VMA12 Vacuolar ATPase assembly protein VMA12 in Homo sapiens [Q8N511]

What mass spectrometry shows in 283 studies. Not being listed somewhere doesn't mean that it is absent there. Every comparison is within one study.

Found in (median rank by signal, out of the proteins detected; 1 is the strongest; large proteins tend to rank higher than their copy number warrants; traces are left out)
* HMy2.C1R cells	rank 1800 of 7700 (1 study)
* HL-60 cells	rank 1500 of 4600 (2 studies, 790 to 2200)
* cultured adipocytes	rank 1700 of 6000 (1 study)
* induced hepatocytes	rank 1700 of 5900 (1 study)
* HEK293 Flp-In cells	rank 2300 of 8400 (1 study)
* MCF-7 cells	rank 2200 of 7300 (12 studies, middle half 2000 to 3900)
* CD4+ CAR-T cells	rank 1900 of 5100 (1 study)
* LNCaP AI cells	rank 2200 of 6700 (1 study)
* OV231 cells	rank 2400 of 7200 (1 study)
* germinal vesicle oocytes	rank 2200 of 6000 (1 study)
* PEO1 cells	rank 2300 of 6300 (1 study)
* 2-cell embryo	rank 2400 of 6100 (1 study)
* Jurkat cells	rank 2600 of 7500 (7 studies, 1600 to 5900)
* valve interstitial cells	rank 2700 of 7600 (1 study)
* WM239A cells	rank 2600 of 7200 (1 study)
* proximal tubular epithelial cells	rank 2600 of 6400 (1 study)
* astrocytes (Homo sapiens with Human immunodeficiency virus 1 with Severe acute respiratory syndrome coronavirus 2)	rank 2400 of 5600 (1 study)
* hESC-derived organoids	rank 2700 of 7200 (1 study)
* MD55A3 cells	rank 2900 of 7700 (1 study)
* NCI-H1975 cells	rank 3000 of 7900 (1 study)
* astrocytes (Homo sapiens with Severe acute respiratory syndrome coronavirus 2)	rank 2500 of 5600 (1 study)
* prostate cancer cells	rank 3300 of 9600 (1 study)
* CD8+ CAR-T cells	rank 2700 of 6400 (1 study)
* MCF7 and T47D cells	rank 2900 of 7400 (1 study)
* T47D cells	rank 2500 of 5300 (2 studies, 1200 to 3900)
* melanoma tumor	rank 1800 of 2700 (1 study)
* microglia	rank 3000 of 7200 (1 study)
* HFF-1 cells	rank 2200 of 4000 (1 study)
* SK-MEL-28 cells	rank 3000 of 7000 (2 studies, 2000 to 4000)
* VL-17A cells	rank 2800 of 6100 (1 study)
* MFM223 and MDA-MB-231 cells	rank 3000 of 6900 (1 study)
* QBI-293 cells	rank 3000 of 7000 (1 study)
* N/TERT-1 keratinocytes	rank 3000 of 6900 (1 study)
* THP-1 macrophages	rank 2700 of 5500 (2 studies, 1800 to 3600)
* EBC-1 cells	rank 3100 of 7100 (1 study)
* lung	rank 3600 of 9800 (2 studies, 2500 to 4800)
* SK-MEL-2 cells	rank 3000 of 6600 (1 study)
* monocyte-derived macrophages	rank 2800 of 5700 (6 studies, 1400 to 3800)
* umbilical vein endothelial cells	rank 3000 of 6500 (1 study)
* SK-MEL-147 cells	rank 3300 of 8000 (1 study)
* astrocytes	rank 2800 of 5600 (1 study)
* pancreatic cancer cells	rank 3000 of 6300 (1 study)
* colorectal tumor	rank 3400 of 8000 (2 studies, 1400 to 5500)
* U-87 MG cells	rank 3400 of 7900 (2 studies, 2700 to 4200)
* fibroblasts	rank 3400 of 7600 (1 study)
* skin organoid epidermis	rank 3300 of 7100 (1 study)
* CD4+ T cells	rank 3400 of 7700 (2 studies, 2500 to 4400)
* K562 cells	rank 3400 of 7300 (6 studies, 2000 to 5000)
* KM12C cells	rank 3200 of 6800 (1 study)
* medulloblastoma	rank 3600 of 8200 (1 study)
* OVCAR-3 cells	rank 3700 of 8700 (2 studies, 2700 to 4700)
* peripheral blood mononuclear cells	rank 3300 of 6600 (1 study)
* medulloblastoma tumor	rank 3700 of 8300 (1 study)
* SW1463 cells	rank 3700 of 8600 (1 study)
* iPSC-derived cardiomyocytes	rank 3800 of 8600 (2 studies, 3600 to 4000)
* Ramos cells	rank 3400 of 6700 (2 studies, 2300 to 4400)
* cardiac endothelial cells	rank 3800 of 8400 (1 study)
* 22Rv1 cells	rank 3200 of 6000 (3 studies, 3100 to 4300)
* NCI-H2030 cells	rank 3100 of 5600 (2 studies, 2700 to 3500)
* iPSC-derived macrophages	rank 2800 of 4500 (2 studies, 2000 to 3600)
* BLM cells	rank 3700 of 7700 (1 study)
* pericytes (Homo sapiens with Severe acute respiratory syndrome coronavirus 2)	rank 3400 of 6500 (1 study)
* iPSC-derived cardioids	rank 2800 of 4600 (1 study)
* breast tumor	rank 2900 of 4900 (3 studies, 1600 to 4700)
* blood outgrowth endothelial cells	rank 3900 of 8300 (1 study)
* neurons	rank 3200 of 5800 (1 study)
* colon goblet cells	rank 3500 of 6800 (1 study)
* RKO cells	rank 3600 of 7300 (3 studies, 2900 to 4000)
* PC-3 cells	rank 3700 of 7500 (5 studies, 1800 to 4600)
* differentiated neural progenitor cells	rank 3300 of 5900 (1 study)
* LS1034 cells	rank 3800 of 7900 (1 study)
* kidney tubules	rank 3000 of 5000 (1 study)
* bile duct	rank 2900 of 4600 (1 study)
* HEK293 cells	rank 3700 of 7400 (12 studies, middle half 3300 to 4200)
* aortic endothelial cells	rank 4000 of 8600 (1 study)
* pericytes (Homo sapiens with Human immunodeficiency virus 1 with Severe acute respiratory syndrome coronavirus 2)	rank 3500 of 6500 (1 study)
* colon organoids	rank 3800 of 7500 (1 study)
* OV81.2 cells	rank 3700 of 7200 (1 study)
* skin tumor	rank 3500 of 6500 (1 study)
* mesenchymal stem cells	rank 3600 of 6800 (1 study)
* GAMG cells	rank 3800 of 7400 (1 study)
* interventricular septum	rank 3200 of 5400 (1 study)
* HaCaT cells	rank 4200 of 9000 (2 studies, 2400 to 5900)
* kidney endothelial cells	rank 4100 of 8500 (1 study)
* ovarian tumor	rank 4000 of 8100 (2 studies, 2500 to 5500)
* adrenal gland	rank 3600 of 6300 (1 study)
* lung endothelial cells	rank 4200 of 8500 (1 study)
* dermal fibroblasts	rank 3800 of 7100 (2 studies, 2300 to 5300)
* double-positive cells	rank 3400 of 5800 (1 study)
* melanoma	rank 3500 of 6100 (2 studies, 2700 to 4400)
* A431 cells	rank 4100 of 8000 (2 studies, 2800 to 5300)
* liver	rank 3100 of 4600 (1 study)
* LPS141 cells	rank 4100 of 8200 (1 study)
* transplanted colon organoids	rank 3700 of 6700 (1 study)
* Huh7 cells (Homo sapiens with MERS coronavirus)	rank 3800 of 6900 (1 study)
* LX-2 cells	rank 3900 of 7300 (2 studies, 3900 to 4000)
* liver endothelial cells	rank 4200 of 8400 (1 study)
* NCI-H1568 cells	rank 3900 of 7200 (1 study)
* Caco-2 cells	rank 3800 of 6800 (3 studies, 2900 to 4500)
* A549 cells	rank 4000 of 7500 (7 studies, 3200 to 6000)
* brain endothelial cells	rank 4300 of 8500 (1 study)
* Merkel cell carcinoma xenograft tumor (Homo sapiens with Mus musculus)	rank 4800 of 11000 (1 study)
* A549 cells (Homo sapiens with Influenza B virus)	rank 3400 of 5300 (1 study)
* PANC-1 cells	rank 4000 of 7200 (4 studies, 3300 to 5200)
* endothelial colony forming cells	rank 4300 of 8300 (1 study)
* HEK293T cells	rank 4200 of 7800 (9 studies, middle half 3900 to 4700)
* IMR-90 cells	rank 4100 of 7500 (1 study)
* keratinocytes	rank 3300 of 4900 (1 study)
* H441 cells	rank 4200 of 7700 (2 studies, 3500 to 4900)
* BT-20 cells	rank 3700 of 6000 (2 studies, 2700 to 4700)
* osteosarcoma cells	rank 4000 of 7100 (1 study)
* HEL cells	rank 3500 of 5500 (1 study)
* low-grade serous ovarian carcinoma cell lines	rank 3500 of 5500 (1 study)
* SW480 cells	rank 4400 of 8200 (4 studies, 2700 to 5900)
* breast	rank 4100 of 7300 (1 study)
* HCT116 cells	rank 4100 of 7400 (7 studies, 3200 to 5900)
* skull	rank 3400 of 5100 (1 study)
* Hs 578T cells	rank 3700 of 5800 (1 study)
* Caco-2 cells (Homo sapiens with Severe acute respiratory syndrome coronavirus 2)	rank 3700 of 5900 (2 studies, 2800 to 4600)
* DLD-1 cells	rank 4700 of 9300 (2 studies, 3900 to 5500)
* articular chondrocytes	rank 4100 of 7200 (1 study)
* KM12SM cells	rank 4000 of 6700 (1 study)
* organotypic epidermis	rank 4000 of 6700 (1 study)
* SK-N-BE(2) cells	rank 4300 of 7600 (1 study)
* HepG2 cells	rank 4400 of 8000 (10 studies, middle half 3200 to 5100)
* iPSC-derived neurons	rank 4300 of 7600 (2 studies, 4200 to 4400)
* SW620 cells	rank 4200 of 7300 (2 studies, 3000 to 5500)
* A549 cells (Homo sapiens with Influenza A virus)	rank 4600 of 8600 (3 studies, 3700 to 5800)
* pericytes	rank 4000 of 6500 (1 study)
* A549 cells (Homo sapiens with Simian adenovirus Y25 with Severe acute respiratory syndrome coronavirus 2)	rank 4000 of 6400 (1 study)
* dermal microvascular endothelial cells	rank 4000 of 6500 (1 study)
* vertebra	rank 3800 of 5700 (1 study)
* Huh7 cells	rank 4400 of 7600 (7 studies, 3000 to 5700)
* kidney tubular epithelial cells	rank 4800 of 9200 (1 study)
* mesangial cells	rank 4100 of 6800 (1 study)
* SU.86.86 cells	rank 4500 of 7900 (1 study)
* A375 cells	rank 4100 of 6700 (2 studies, 3200 to 5000)
* MDA-MB-231 cells	rank 4900 of 9300 (5 studies, 3400 to 5900)
* LNCaP cells	rank 4100 of 6600 (3 studies, 1800 to 4300)
* TT cells	rank 4600 of 8100 (1 study)
* BT-474 cells	rank 4600 of 8000 (2 studies, 4000 to 5100)
* AGS cells	rank 4100 of 6500 (2 studies, 3400 to 4800)
* T-REx-293 cells	rank 4800 of 8900 (1 study)
* SW1990 cells	rank 4300 of 7000 (1 study)
* KBM-7 cells	rank 4500 of 7500 (1 study)
* induced neurons	rank 4500 of 7600 (3 studies, 2300 to 4600)
* peripheral blood AML blasts	rank 3800 of 5500 (1 study)
* MEL202 R625G-DEG cells	rank 4600 of 7900 (1 study)
* induced pluripotent stem cells	rank 4600 of 7800 (9 studies, middle half 3900 to 4800)
* SH-SY5Y cells	rank 4800 of 8400 (7 studies, 3500 to 6000)
* MCF10A cells	rank 4500 of 7300 (3 studies, 2800 to 5000)
* HFFF-TERT fibroblasts (Homo sapiens with human cytomegalovirus)	rank 4500 of 7300 (1 study)
* cancer cell lines	rank 4200 of 6600 (1 study)
* iPSC-derived astrocytes (Homo sapiens with JC polyomavirus)	rank 4600 of 7600 (1 study)
* MV4-11 cells	rank 4800 of 8400 (2 studies, 3500 to 6100)
* MIA PaCa-2 cells	rank 4900 of 8600 (1 study)
* HT-1080 cells	rank 4800 of 8200 (3 studies, 3000 to 5300)
* Calu-3 cells	rank 4500 of 7400 (1 study)
* ARPE-19 cells	rank 4800 of 8300 (1 study)
* leukemic stem/progenitor cells	rank 4700 of 7800 (1 study)
* embryonic stem cells	rank 4800 of 8100 (4 studies, 3900 to 5700)
* osteoblasts	rank 4500 of 7100 (1 study)
* MDA-MB-468 cells	rank 5000 of 8800 (2 studies, 4600 to 5400)
* HUVEC	rank 5100 of 8900 (2 studies, 4600 to 5600)
* Huh7 cells (Homo sapiens with SARS coronavirus)	rank 4300 of 6500 (1 study)
* foreskin fibroblasts	rank 4600 of 7200 (1 study)
* AML cells	rank 4200 of 6000 (1 study)
* Calu-3 cells (Homo sapiens with Severe acute respiratory syndrome coronavirus 2)	rank 4600 of 7400 (2 studies, 4500 to 4800)
* KYSE-270 cells	rank 4900 of 8300 (1 study)
* Flp-In T-REx 293 cells	rank 4900 of 8300 (1 study)
* LS180 cells	rank 5700 of 11000 (1 study)
* RCC4 cells	rank 4300 of 6300 (1 study)
* SaOS-2 cells	rank 4500 of 7000 (1 study)
* HAP1 cells	rank 4600 of 7100 (4 studies, 2900 to 6200)
* retinal pigment epithelium	rank 4600 of 7100 (1 study)
* iPSC-derived cardiac cells	rank 4500 of 6800 (1 study)
* Ishikawa cells	rank 4500 of 6800 (1 study)
* trophectoderm-like cells	rank 5100 of 8600 (1 study)
* fibroblasts (Homo sapiens with human cytomegalovirus)	rank 4500 of 6600 (1 study)
* U1 cells (Homo sapiens with Human immunodeficiency virus 1)	rank 4400 of 6400 (1 study)
* cancer-associated fibroblasts	rank 4500 of 6700 (2 studies, 4400 to 4700)
* GSC456 glioblastoma stem cells	rank 4700 of 7000 (1 study)
* lymphoma cell lines	rank 5300 of 9100 (1 study)
* placenta barrier model	rank 4700 of 7000 (1 study)
* U2OS cells	rank 5300 of 8700 (3 studies, 4600 to 5900)
* iPSC-derived neural cells	rank 5100 of 8300 (1 study)
* Ewing sarcoma cells	rank 4800 of 7300 (1 study)
* liver metastasis	rank 4800 of 7000 (1 study)
* giant cell tumor of bone cells	rank 4800 of 7000 (1 study)
* bone marrow mesenchymal stem cells	rank 4800 of 7100 (1 study)
* 1321N1 cells	rank 5900 of 11000 (1 study)
* HT-29 cells	rank 5500 of 9100 (3 studies, 4300 to 5800)
* NCI-H929 cells	rank 5300 of 8500 (1 study)
* cultured cancer cells	rank 5300 of 8300 (1 study)
* head and neck squamous cell carcinoma tumor	rank 5600 of 9200 (1 study)
* 293T cells	rank 5200 of 7600 (1 study)
* 293T cells (Homo sapiens with Severe acute respiratory syndrome coronavirus 2)	rank 5200 of 7600 (1 study)
* Huh7 cells (Homo sapiens with Severe acute respiratory syndrome coronavirus 2)	rank 5200 of 7600 (1 study)
* embryoid bodies	rank 5100 of 7200 (1 study)
* NCI-H660 cells	rank 5900 of 9500 (1 study)
* HFFF-TERT fibroblasts (Homo sapiens with Human betaherpesvirus 5)	rank 5300 of 7800 (1 study)
* LP-1 cells	rank 5600 of 8100 (1 study)
* JJN-3 cells	rank 5800 of 8400 (1 study)
* SNU-C5 cells (Homo sapiens with Escherichia coli)	rank 6000 of 9100 (1 study)
* COR-L24 cells	rank 5800 of 8500 (1 study)

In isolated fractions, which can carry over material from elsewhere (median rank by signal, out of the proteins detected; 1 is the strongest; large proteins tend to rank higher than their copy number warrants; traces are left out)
* HEK293T cells, SEC61b-positive ER membrane vesicles	rank 310 of 1700 (1 study)
* HEK293T cells, REEP5-positive ER membrane vesicles	rank 480 of 3700 (1 study)
* NLF cells, plasma membrane	rank 1200 of 4300 (1 study)
* A549 cells, early endosomes (Homo sapiens with Influenza A virus)	rank 1800 of 7400 (1 study)
* glioblastoma cells, mitochondria-associated membranes	rank 2000 of 7500 (1 study)

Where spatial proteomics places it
* endoplasmic reticulum	U2OS cells, liver, HEK293 cells, SGBS adipocytes, THP-1 cells, A549 cells

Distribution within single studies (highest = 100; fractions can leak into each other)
* NALM-16 cells 100, A3 cells 91, Jurkat cells 90, COG-LL-355h cells 88, down to Kasumi-10 cells 48
* HLE cells 100, PLC/PRF/5 cells 90, SNU-182 cells 83, HuH-6 cells 72, down to Hep3B cells 33
* MCF7 cells 100, NCI-H2030 cells 67, Jurkat cells 51, SK-MEL-2 cells 46, down to LPS141 cells 19
* HLE cells 100, PLC/PRF/5 cells 90, SNU-182 cells 83, Huh-6 cells 72, down to Hep3B cells 33
* fractions of HEK293T cells: REEP5-positive ER membrane vesicles 100, microsomes 13, whole 8
* fractions of HEK293T cells: SEC61b-positive ER membrane vesicles 100, microsomes 19, whole 14

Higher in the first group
* riboflavin-deficient vs 1 µM riboflavin medium, 144 h [human A375 melanoma cells]: 1.6× (n=5)
* HIV-1 and SARS-CoV-2 co-infection vs mock [primary human brain astrocytes cultured from healthy cortical tissue]: 1.4× (n=3)
* EBV infection (2 days) vs uninfected [primary B cells isolated from human peripheral blood and cultured]: 1.7× (n=3)
* EBV infection (4 days) vs uninfected [primary B cells isolated from human peripheral blood and cultured]: 1.5× (n=3)
* EBV infection (7 days) vs uninfected [primary B cells isolated from human peripheral blood and cultured]: 1.5× (n=3)
* EBV infection (14 days) vs uninfected [primary B cells isolated from human peripheral blood and cultured]: 1.7× (n=3)
* EBV infection (28 days) vs uninfected [primary B cells isolated from human peripheral blood and cultured]: 1.9× (n=3)
* Torin plus ATR inhibitor vs Torin alone [cultured human cells (FamC set)]: 1.4× (n=4)
* Torin plus ATR inhibitor vs Torin alone [cultured human cells (FamB set)]: 1.4× (n=4)
* rosiglitazone vs solvent control [adipocytes differentiated in culture from stromal vascular fraction cells of human subcutaneous adipose tissue]: 2.1× (n=7)
* IFNγ vs untreated [human HAP1 wild-type cells]: 1.5× (n=3)
* CB093 (24 h) vs DMSO [human HCT-116 colon cancer cells]: 1.5× (n=4)
* chronic heat stress 39 °C for 1 day vs 37 °C, wild type [human HEK293T cells]: 2× (n=3)
* chronic heat stress 39 °C for 4 days vs 37 °C, wild type [human HEK293T cells]: 2× (n=3)
* day 7 of neuronal differentiation vs undifferentiated iPSCs [human KOLF2.1J iPSCs differentiated into neurons in culture]: 1.7× (n=5)
* CDS2 knockout vs control sgRNA [human K562 leukemia cells]: 2.2× (n=4)
* LNCaP prostate cancer cells vs benign RWPE-1 cells, both in MEM [human LNCaP prostate cancer cells vs human RWPE-1 benign prostate epithelial cells]: 2× (n=3)
* M1 macrophages vs monocytes [monocyte-derived myeloid cells from healthy human blood donors vs monocytes from healthy human blood donors]: 2.3× (n=3)
* M2 macrophages vs monocytes [monocyte-derived myeloid cells from healthy human blood donors vs monocytes from healthy human blood donors]: 2.3× (n=3)
* doxycycline-induced CDS2 knockout vs DMSO vehicle [human OMM2.5 uveal melanoma cells expressing Cas9 with a doxycycline-inducible CDS2 sgRNA]: 1.4× (n=3)
* RMC-7977 (168 h) vs DMSO [human PANC-1 pancreatic cancer cells]: 1.6× (n=3)
* 500 nM brequinar (7 days) vs DMSO [human PaTu-8902 pancreatic cancer cells]: 1.6× (n=3)
* 5 uM brequinar (7 days) vs DMSO [human PaTu-8902 pancreatic cancer cells]: 1.8× (n=3)
* long-term zinc treatment vs untreated [human PC-3 prostate cancer cells]: 2.4× (n=3)
* PC3 prostate cancer cells vs benign RWPE-1 cells, both in MEM [human PC3 prostate cancer cells vs human RWPE-1 benign prostate epithelial cells]: 1.8× (n=3)
* rosiglitazone vs DMSO (8 days) [in vitro differentiated human SGBS adipocytes]: 1.5× (n=3)
* PMA-differentiated M0 macrophages vs undifferentiated THP-1 monocytes [PMA-differentiated human THP-1 macrophages vs human THP-1 cells]: 2.3× (n=3)
* DON vs untreated [human U1 promonocytic cells latently infected with HIV-1]: 1.3× (n=3)
* DON plus prostratin vs untreated [human U1 promonocytic cells latently infected with HIV-1]: 1.4× (n=3)
* TBXT-inhibiting DARPin D4 vs control DARPin E3_5, both with non-targeting sgRNA [human UM-Chor1 chordoma cells expressing Cas9]: 1.9× (n=3)
* TBXT-inhibiting DARPin D4 vs control DARPin E3_5, both with IGFBP3 knockout [human UM-Chor1 chordoma cells expressing Cas9]: 1.5× (n=3)
* 1 nM R1881 for 28 h vs DMSO [human VCaP prostate cancer cells after 2 days in hormone-deprived medium]: quantified only in R1881 28 h (n=3)

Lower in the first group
* DZNep vs vehicle, mock-infected [human A549-ACE2 cells]: 1.5× (n=4)
* DZNep vs vehicle, SARS-CoV-2 infected [human A549-ACE2 cells]: 1.7× (n=4)
* Torin vs DMSO [cultured human cells (FamC set)]: 1.3× (n=4)
* heat shock vs control [crude chromatin fraction of human HEK293 cells]: 1.6× (n=3)
* BI03058451 (1 µM, 24 h) vs DMSO [human HEK293 cells]: 1.9× (n=3)
* cycloheximide (100 µg/ml, 24 h) vs DMSO [human HEK293 cells]: 1.8× (n=3)
* CC-885 (1 µM, 24 h) vs DMSO [human HEK293 cells]: 1.8× (n=3)
* COX6B1 knockout vs wild type [human HEK293 cells]: 1.5× (n=3)
* doxycycline-induced SPG7 E409Q vs uninduced (DMSO) [human HEK cells with inducible His-tagged SPG7]: 1.5× (n=5)
* chronic heat stress 39 °C for 1 day vs 37 °C, Hsp90β knockout [human HEK293T cells]: 1.6× (n=3)
* diclofenac vs DMSO vehicle [human HepG2 hepatoma cells]: 1.6× (n=3)
* FAM134C-GFP rescue vs double knockout without rescue [human H9 embryonic stem cell-derived induced neurons at day 12 of differentiation]: 1.3× (n=3)
* HSV-1 (MOI 0.1, 5 days) vs mock infection [human iPSC-derived (KOLF2.1J) neurons differentiated for 21 days]: 1.5× (n=3)
* HSV-1 (MOI 1, 5 days) vs mock infection [human iPSC-derived (KOLF2.1J) neurons differentiated for 21 days]: 1.8× (n=3)
* chronic BRAF-inhibitor resistant vs parental, both DMSO-treated [human K029A melanoma cells]: 2.1× (n=3)
* CL1-5 cell line vs CL1-0 cell line [membrane proteins from human lung adenocarcinoma cell lines]: 1.7× (n=3)
* 10 µM TCBPA vs DMSO (8 days) [in vitro differentiated human SGBS adipocytes]: 1.5× (n=4)
* SW620 vs SW480 cells [human SW620 colorectal adenocarcinoma cells vs human SW480 colorectal adenocarcinoma cells]: 1.4× (n=3)
* laminar shear stress vs static [human umbilical vein endothelial cells (HUVEC) cultured under flow or static conditions]: 1.7× (n=4)

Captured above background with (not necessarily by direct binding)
* wild-type HA-N-MYC pull-down vs control pull-down [anti-HA pull-downs from human HEK293 cells]: 2.1× (n=2)
* PLD3-FLAG pull-down vs untagged PLD3 control [anti-FLAG pull-downs from human HEK293T cells co-expressing PLD3 and FICD]: quantified only in PLD3-FLAG bait (n=3)
* FICD-FLAG pull-down vs untagged FICD control [anti-FLAG pull-downs from human HEK293T cells co-expressing FICD and PLD3]: quantified only in FICD-FLAG bait (n=3)
* ER-tag anti-HA IP vs control-tag IP [human HEK293T cells expressing EMC3-mScarlet epitope-tag constructs]: quantified only in ER IP (n=3)
* SCYL1(WT)-BirA vs BirA only [streptavidin pull-downs from human MCF-7 SCYL1 knockout cells expressing BirA fusion proteins]: 2.1× (n=12)
* MCAM-BirA*-HA pull-down vs Lyn11-BirA*-HA pull-down [BioID streptavidin pull-downs from human melanoma cells]: 5.3× (n=3)
* probe 2 vs Navtemadlin alone without probe [streptavidin-enriched proteins from human SJSA-1 cells photo-crosslinked with clickable probes]: quantified only in Probe 2 (n=4)
* Env BioID vs negative control [BioID proximity-labelled proteins from human T-REx HEK293 cells]: quantified only in Env (n=4)
* NS2A BioID vs negative control [BioID proximity-labelled proteins from human T-REx HEK293 cells]: quantified only in NS2A (n=3)
* NS2B BioID vs negative control [BioID proximity-labelled proteins from human T-REx HEK293 cells]: quantified only in NS2B (n=4)
* NS4A BioID vs negative control [BioID proximity-labelled proteins from human T-REx HEK293 cells]: quantified only in NS4A (n=4)
* NS4B BioID vs negative control [BioID proximity-labelled proteins from human T-REx HEK293 cells]: quantified only in NS4B (n=4)

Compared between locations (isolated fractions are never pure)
* immune-enriched vs tumor-enriched cellular neighborhood [archival FFPE triple-negative breast cancer tissue, laser-microdissected cellular neighborhoods]: 2.1× lower (n=4)
* isolated cerebral vessels vs bulk cortical tissue [cortical brain tissue of healthy adult humans]: quantified only in Isolated vessels (n=4)
* microsomes vs cell lysate [human HEK293T cells expressing cleavable epitope-tagged REEP5]: 1.5× higher (n=3)
* HepG2 cells vs PH5CH hepatocytes [Homo sapiens]: 1.6× lower (n=3)
* PC3 vs 22RV1 cells, both vehicle controls in full medium [Homo sapiens]: 2× higher (n=2)
* RKO cells vs iPSCs [Homo sapiens]: 1.3× higher (n=3)
* skull vs pelvis [Homo sapiens]: 2.5× higher (n=15)

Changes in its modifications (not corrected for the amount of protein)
* S47 phosphorylation (Q8N511): vvDD-IL2 vaccinia virus infection vs mock [human PANC-1 pancreatic carcinoma cells]: 5.3× higher (n=4)